# Pseudomonas aeruginosa Polyamine aminopropyltransferase 2 (speE2)

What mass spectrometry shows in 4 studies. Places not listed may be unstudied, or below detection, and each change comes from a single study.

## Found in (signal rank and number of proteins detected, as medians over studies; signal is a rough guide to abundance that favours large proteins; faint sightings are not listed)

- cultured cells (Pseudomonas aeruginosa with Pseudomonas phage phiKZ)	#360 of 2700 (1 study)
- cultured cells (Pseudomonas aeruginosa with Pseudomonas phage WCHPA-P1)	#550 of 3400 (1 study)

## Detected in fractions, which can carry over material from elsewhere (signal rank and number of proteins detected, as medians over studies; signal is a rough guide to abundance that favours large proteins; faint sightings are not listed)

- cultured cells, soluble fraction	#320 of 2200 (1 study)

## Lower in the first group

- 10 µM D3 vs DMSO — Pseudomonas aeruginosa PAO1 cells — 1.9x (n=4)